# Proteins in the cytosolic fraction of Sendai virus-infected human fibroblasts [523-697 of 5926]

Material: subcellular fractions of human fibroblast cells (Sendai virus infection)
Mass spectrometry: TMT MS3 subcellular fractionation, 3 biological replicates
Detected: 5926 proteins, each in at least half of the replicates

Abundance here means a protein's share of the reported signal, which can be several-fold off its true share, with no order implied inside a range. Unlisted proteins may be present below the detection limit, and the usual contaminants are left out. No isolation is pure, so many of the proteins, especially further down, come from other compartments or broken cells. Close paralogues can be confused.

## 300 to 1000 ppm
AACS – Acetoacetyl-CoA synthetase; usual location: cytoplasm and cytosol
ABCE1 – ATP-binding cassette sub-family E member 1; usual location: cytoplasm and mitochondrion
ACBD3 – Golgi resident protein GCP60; usual location: Golgi and mitochondrion
ADRM1 – Proteasomal ubiquitin receptor ADRM1; usual location: cytoplasm and nucleus
AGL – Glycogen debranching enzyme; usual location: cytoplasm
AHSA1 – Activator of 90 kDa heat shock protein ATPase homolog 1; usual location: cytoplasm and cytosol
AKAP11 – A-kinase anchor protein 11; usual location: cytoplasm and cytoskeleton
ANKFY1 – Rabankyrin-5; usual location: cytoplasm and endosome membrane
AP1B1 – AP-1 complex subunit beta-1; usual location: Golgi and cytoplasmic vesicle
AP2B1 – AP-2 complex subunit beta; usual location: cell membrane and membrane
ARHGAP1 – Rho GTPase-activating protein 1; usual location: cytoplasm
ARHGAP18 – Rho GTPase-activating protein 18; usual location: cytoplasm
ARHGEF1 – Rho guanine nucleotide exchange factor 1; usual location: cytoplasm and membrane
ARHGEF10 – Rho guanine nucleotide exchange factor 10
ARHGEF2 – Rho guanine nucleotide exchange factor 2; usual location: cytoplasm and cytoskeleton
ARMT1 – Damage-control phosphatase ARMT1
ASCC3 – Activating signal cointegrator 1 complex subunit 3; usual location: nucleus and cytoplasm
ATP6V1C1 – V-type proton ATPase subunit C 1; usual location: cytoplasmic vesicle and secretory vesicle
BCAT1 – Branched-chain-amino-acid aminotransferase, cytosolic; usual location: cytoplasm
BZW1 – eIF5-mimic protein 2
CCDC6 – Coiled-coil domain-containing protein 6; usual location: cytoplasm and cytoskeleton
CCDC88A – Girdin; usual location: cell membrane and cytoplasm
CD2AP – CD2-associated protein; usual location: cytoplasm and cytoskeleton
CDC42 – Cell division control protein 42 homolog; usual location: cell membrane and cytoplasm
CFL2 – Cofilin-2; usual location: nucleus and cytoplasm
CLUH – Clustered mitochondria protein homolog; usual location: cytoplasm and cytoplasmic granule
CNBP – CCHC-type zinc finger nucleic acid binding protein; usual location: nucleus and cytoplasm
CNOT1 – CCR4-NOT transcription complex subunit 1; usual location: cytoplasm and p-body
COPS2 – COP9 signalosome complex subunit 2; usual location: cytoplasm and nucleus
COPS5 – COP9 signalosome complex subunit 5; usual location: cytoplasm and cytosol
CRKL – Crk-like protein
CUTA – Protein CutA
CYB5R2 – NADH-cytochrome b5 reductase 2
DAB2 – Disabled homolog 2; usual location: cytoplasm and cytoplasmic vesicle
DBI – Acyl-CoA-binding protein; usual location: endoplasmic reticulum and Golgi
DBNL – Drebrin-like protein; usual location: cytoplasm and cytoskeleton
DDX19B – ATP-dependent RNA helicase DDX19B; usual location: cytoplasm and nucleus
DNAJC7 – DnaJ homolog subfamily C member 7; usual location: cytoplasm and nucleus
DPP9 – Dipeptidyl peptidase 9; usual location: cytoplasm and cytosol
DUT – Deoxyuridine 5'-triphosphate nucleotidohydrolase, mitochondrial; usual location: nucleus and mitochondrion
EFHD2 – EF-hand domain-containing protein D2; usual location: membrane raft
EFL1 – Elongation factor-like GTPase 1
EFTUD2 – 116 kDa U5 small nuclear ribonucleoprotein component; usual location: nucleus
EHD1 – EH domain-containing protein 1; usual location: recycling endosome membrane and early endosome membrane
EIF2B3 – Translation initiation factor eIF2B subunit gamma; usual location: cytoplasm and cytosol
EIF2S2 – Eukaryotic translation initiation factor 2 subunit 2; usual location: cytoplasm and cytosol
EIF2S3 – Eukaryotic translation initiation factor 2 subunit 3; usual location: cytoplasm and cytosol
EIF3G – Eukaryotic translation initiation factor 3 subunit G; usual location: cytoplasm and nucleus
EIF3H – Eukaryotic translation initiation factor 3 subunit H; usual location: cytoplasm
EIF3J – Eukaryotic translation initiation factor 3 subunit J; usual location: cytoplasm
EIF3L – Eukaryotic translation initiation factor 3 subunit L; usual location: cytoplasm
EIF3M – Eukaryotic translation initiation factor 3 subunit M; usual location: cytoplasm
ENO2 – Gamma-enolase; usual location: cytoplasm and cell membrane
ERCC6L – DNA excision repair protein ERCC-6-like; usual location: chromosome and centromere
FABP5 – Fatty acid-binding protein 5; usual location: cytoplasm and nucleus
FAF1 – FAS-associated factor 1; usual location: nucleus
FAM114A2 – Protein FAM114A2
FTO – Alpha-ketoglutarate-dependent dioxygenase FTO; usual location: nucleus and cytoplasm
GAPVD1 – GTPase-activating protein and VPS9 domain-containing protein 1; usual location: membrane and endosome
GET3 – ATPase GET3; usual location: cytoplasm and endoplasmic reticulum
GMPPA – Mannose-1-phosphate guanylyltransferase regulatory subunit alpha; usual location: cytoplasm
GOPC – Golgi-associated PDZ and coiled-coil motif-containing protein; usual location: cytoplasm and Golgi
HBS1L – HBS1-like protein; usual location: cytoplasm
HEBP1 – Heme-binding protein 1; usual location: cytoplasm
HGS – Hepatocyte growth factor-regulated tyrosine kinase substrate; usual location: cytoplasm and early endosome membrane
HK2 – Hexokinase-2; usual location: mitochondrion and cytoplasm
HNRNPF – Heterogeneous nuclear ribonucleoprotein F; usual location: nucleus and nucleoplasm
HNRNPU – Heterogeneous nuclear ribonucleoprotein U; usual location: nucleus and chromosome
HPRT1 – Hypoxanthine-guanine phosphoribosyltransferase; usual location: cytoplasm
INPPL1 – Phosphatidylinositol 3,4,5-trisphosphate 5-phosphatase 2; usual location: cytoplasm and cytosol
IPO4 – Importin-4; usual location: cytoplasm and nucleus
ITPA – Inosine triphosphate pyrophosphatase; usual location: cytoplasm
KIFBP – KIF-binding protein; usual location: cytoplasm and cytoskeleton
KLC2 – Kinesin light chain 2; usual location: cytoplasm and cytoskeleton
LARP1 – La-related protein 1; usual location: cytoplasm and cytoplasmic granule
LGALS3 – Galectin-3; usual location: cytoplasm and nucleus
LMO7 – LIM domain only protein 7
LRRC47 – Leucine-rich repeat-containing protein 47
MAPRE1 – Microtubule-associated protein RP/EB family member 1; usual location: cytoplasm and cytoskeleton
MICAL1 – [F-actin]-monooxygenase MICAL1; usual location: cytoplasm and cytoskeleton
MON2 – Protein MON2 homolog; usual location: early endosome membrane
MT2A – Metallothionein-2
MTCL2 – Microtubule cross-linking factor 2; usual location: cytoplasm and cytoskeleton
MTPN – Myotrophin; usual location: cytoplasm and nucleus
MYH14 – Myosin-14
MYLK – Myosin light chain kinase, smooth muscle; usual location: cytoplasm and cell projection
MYO5A – Unconventional myosin-Va
MYO6 – Unconventional myosin-VI; usual location: Golgi and nucleus
N – Nucleoprotein from Sendai virus; usual location: virion and host cytoplasm
NAGK – N-acetyl-D-glucosamine kinase
NEK9 – Serine/threonine-protein kinase Nek9; usual location: cytoplasm and nucleus
NFKB1 – Nuclear factor NF-kappa-B p105 subunit; usual location: cytoplasm and nucleus
NIT2 – Omega-amidase NIT2; usual location: cytoplasm
NPM1 – Nucleophosmin; usual location: nucleus and nucleolus
NUDCD1 – NudC domain-containing protein 1; usual location: cytoplasm and nucleus
NUTF2 – Nuclear transport factor 2; usual location: cytoplasm and cytosol
NXN – Nucleoredoxin; usual location: cytoplasm and cytosol
OGFOD1 – Prolyl 3-hydroxylase OGFOD1; usual location: cytoplasm and nucleus
OGT – UDP-N-acetylglucosamine--peptide N-acetylglucosaminyltransferase 110 kDa subunit; usual location: nucleus and cytoplasm
OSBP – Oxysterol-binding protein 1; usual location: cytoplasm and cytosol
PAPSS1 – Bifunctional 3'-phosphoadenosine 5'-phosphosulfate synthase 1
PBK – Lymphokine-activated killer T-cell-originated protein kinase
PCM1 – Pericentriolar material 1 protein; usual location: cytoplasm and cytoskeleton
PDXDC1 – Pyridoxal-dependent decarboxylase domain-containing protein 1
PDXK – Pyridoxal kinase; usual location: cytoplasm and cytosol
PITPNB – Phosphatidylinositol transfer protein beta isoform; usual location: Golgi and endoplasmic reticulum
PLCG1 – 1-phosphatidylinositol 4,5-bisphosphate phosphodiesterase gamma-1; usual location: cell projection and lamellipodium
PMM2 – Phosphomannomutase 2; usual location: cytoplasm
PPFIBP1 – Liprin-beta-1; usual location: cytoplasm and cell cortex
PPP2CB – Serine/threonine-protein phosphatase 2A catalytic subunit beta isoform; usual location: cytoplasm and nucleus
PPP2R5D – Serine/threonine-protein phosphatase 2A 56 kDa regulatory subunit delta isoform; usual location: cytoplasm and nucleus
PPP4R1 – Serine/threonine-protein phosphatase 4 regulatory subunit 1
PRDX2 – Peroxiredoxin-2; usual location: cytoplasm
PRKAA1 – 5'-AMP-activated protein kinase catalytic subunit alpha-1; usual location: cytoplasm and nucleus
PRMT1 – Protein arginine N-methyltransferase 1; usual location: nucleus and nucleoplasm
PRPF8 – Pre-mRNA-processing-splicing factor 8; usual location: nucleus
PRPSAP1 – Phosphoribosyl pyrophosphate synthase-associated protein 1
PRRC2C – Protein PRRC2C; usual location: cytoplasm and stress granule
PSMA2 – Proteasome subunit alpha type-2; usual location: cytoplasm and nucleus
PSMB5 – Proteasome subunit beta type-5; usual location: cytoplasm and nucleus
PSMB6 – Proteasome subunit beta type-6; usual location: cytoplasm and nucleus
PSMD14 – 26S proteasome non-ATPase regulatory subunit 14
PSMD4 – 26S proteasome non-ATPase regulatory subunit 4
PSMD5 – 26S proteasome non-ATPase regulatory subunit 5
PSME2 – Proteasome activator complex subunit 2
PTMS – Parathymosin
PTPN11 – Tyrosine-protein phosphatase non-receptor type 11; usual location: cytoplasm and nucleus
PTPN23 – Tyrosine-protein phosphatase non-receptor type 23; usual location: nucleus and cytoplasm
RAB3GAP1 – Rab3 GTPase-activating protein catalytic subunit; usual location: cytoplasm and endoplasmic reticulum
RAB3GAP2 – Rab3 GTPase-activating protein non-catalytic subunit; usual location: cytoplasm and endoplasmic reticulum
RABEP1 – Rab GTPase-binding effector protein 1; usual location: cytoplasm and early endosome
RAD23B – UV excision repair protein RAD23 homolog B; usual location: nucleus and cytoplasm
RDX – Radixin; usual location: cell membrane and cytoplasm
RPAP3 – RNA polymerase II-associated protein 3
RPL4 – Large ribosomal subunit protein uL4; usual location: cytoplasm
RPL5 – Large ribosomal subunit protein uL18; usual location: cytoplasm and nucleus
RPS3A – Small ribosomal subunit protein eS1; usual location: cytoplasm and nucleus
S100A4 – Protein S100-A4; usual location: secreted and nucleus
SAR1A – Small COPII coat GTPase SAR1A; usual location: endoplasmic reticulum and Golgi
SCYL1 – N-terminal kinase-like protein; usual location: cytoplasm and cytoskeleton
SEC23A – Protein transport protein Sec23A; usual location: cytoplasmic vesicle and copii-coated vesicle membrane
SERPINB8 – Serpin B8; usual location: cytoplasm
SH3BGRL3 – SH3 domain-binding glutamic acid-rich-like protein 3; usual location: cytoplasm and cytosol
SH3GL1 – Endophilin-A2; usual location: cytoplasm and early endosome membrane
SNRNP200 – U5 small nuclear ribonucleoprotein 200 kDa helicase; usual location: nucleus
SNX1 – Sorting nexin-1; usual location: endosome membrane and Golgi
SRI – Sorcin; usual location: cytoplasm and sarcoplasmic reticulum membrane
SRP54 – Signal recognition particle subunit SRP54; usual location: nucleus and cytoplasm
SRP68 – Signal recognition particle subunit SRP68; usual location: cytoplasm and nucleus
SRP72 – Signal recognition particle subunit SRP72; usual location: cytoplasm and endoplasmic reticulum
STK10 – Serine/threonine-protein kinase 10; usual location: cell membrane
SUB1 – Activated RNA polymerase II transcriptional coactivator p15; usual location: nucleus
SYNE1 – Nesprin-1; usual location: nucleus and cytoplasm
TACC3 – Transforming acidic coiled-coil-containing protein 3; usual location: cytoplasm and cytoskeleton
TBCA – Tubulin-specific chaperone A; usual location: cytoplasm and cytoskeleton
TBCB – Tubulin-folding cofactor B; usual location: cytoplasm and cytoskeleton
TBCD – Tubulin-specific chaperone D; usual location: cell junction and tight junction
TJP1 – Tight junction protein 1; usual location: cell membrane and cell junction
TJP2 – Tight junction protein 2; usual location: cell junction and adherens junction
TNS3 – Tensin-3; usual location: cell junction and focal adhesion
TWF2 – Twinfilin-2; usual location: cytoplasm and cytoskeleton
UBE2L3 – Ubiquitin-conjugating enzyme E2 L3; usual location: nucleus and cytoplasm
UBE2N – Ubiquitin-conjugating enzyme E2 N; usual location: nucleus and cytoplasm
UBR7 – Putative E3 ubiquitin-protein ligase UBR7
UMPS – Uridine 5'-monophosphate synthase
USP13 – Ubiquitin carboxyl-terminal hydrolase 13; usual location: cytoplasm
USP24 – Ubiquitin carboxyl-terminal hydrolase 24
UTRN – Utrophin; usual location: postsynaptic cell membrane and cytoplasm
VBP1 – Prefoldin subunit 3; usual location: cytoplasm and nucleus
VCPIP1 – Deubiquitinating protein VCPIP1; usual location: nucleus and cytoplasm
VPS35 – Vacuolar protein sorting-associated protein 35; usual location: cytoplasm and membrane
WDR44 – WD repeat-containing protein 44; usual location: cytoplasm and cytosol
YAP1 – Transcriptional coactivator YAP1; usual location: cytoplasm and nucleus
ZNFX1 – NFX1-type zinc finger-containing protein 1; usual location: mitochondrion and cytoplasm
ZPR1 – Zinc finger protein ZPR1; usual location: nucleus and nucleolus